Sus scrofa PC4 and SFRS1 interacting protein 1 (PSIP1)

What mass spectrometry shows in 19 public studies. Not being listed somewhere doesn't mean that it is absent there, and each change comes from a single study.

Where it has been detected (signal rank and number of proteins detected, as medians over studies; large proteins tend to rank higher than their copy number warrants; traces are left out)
cecum [no. 420 of 3500 (1 study)]
peripheral blood mononuclear cells [no. 500 of 2800 (1 study)]
granulosa cells [no. 840 of 3700 (2 studies, 460 to 1200)]
pituitary gland [no. 1200 of 6400 (1 study)]
lung [no. 1000 of 4200 (2 studies, 490 to 1600)]
anterior pituitary cells [no. 1500 of 6400 (1 study)]
endometrium [no. 1400 of 5100 (1 study)]
lung [no. 1500 of 4600 (1 study)]
cerebral cortex [no. 1500 of 4600 (1 study)]
pancreatic ductal organoids [no. 2100 of 8300 (1 study)]
airway leukocytes [no. 1100 of 2400 (1 study)]
kidney [no. 1500 of 3300 (1 study)]
pancreas [no. 2100 of 6500 (2 studies, 1900 to 2300)]
heart left ventricle [no. 1600 of 3500 (1 study)]
right atrium [no. 1900 of 5200 (1 study)]
left atrium [no. 2000 of 5200 (1 study)]
caudate nucleus [no. 2000 of 5100 (1 study)]
right ventricle [no. 2100 of 5000 (1 study)]
jejunum [no. 1800 of 3500 (1 study)]
left ventricle [no. 2300 of 5000 (1 study)]
lung lower lobe [no. 1800 of 3200 (1 study)]
lung upper lobe [no. 1800 of 2900 (1 study)]
ileum [no. 2000 of 3300 (1 study)]
liver [no. 2700 of 5600 (1 study)]
proximal colon [no. 2400 of 3500 (1 study)]